ZBP1 – Sus scrofa Z-DNA binding protein 1 (ZBP1), mRNA. in Sus scrofa

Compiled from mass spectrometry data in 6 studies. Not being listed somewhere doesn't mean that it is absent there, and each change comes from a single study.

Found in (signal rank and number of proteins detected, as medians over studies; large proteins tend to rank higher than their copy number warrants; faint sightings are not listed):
• heart left ventricle	no. 1400 of 3500 (1 study)
• endometrium	no. 2200 of 5100 (1 study)
• right ventricle	no. 2300 of 5000 (1 study)
• left ventricle	no. 2400 of 5000 (1 study)
• right atrium	no. 2500 of 5200 (1 study)
• stomach pylorus	no. 2000 of 3000 (1 study)
• left atrium	no. 2800 of 5200 (1 study)
• duodenum	no. 2400 of 3500 (1 study)
• lung	no. 2900 of 4600 (1 study)

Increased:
• born to hyperglycemic mothers vs born to normoglycemic mothers, in liver of 3-day-old wild-type piglets: 2.6-fold (n=9)

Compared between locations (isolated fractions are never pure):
• jejunum vs proximal colon, in gastrointestinal mucus of adult pig: 1.4-fold lower (n=3)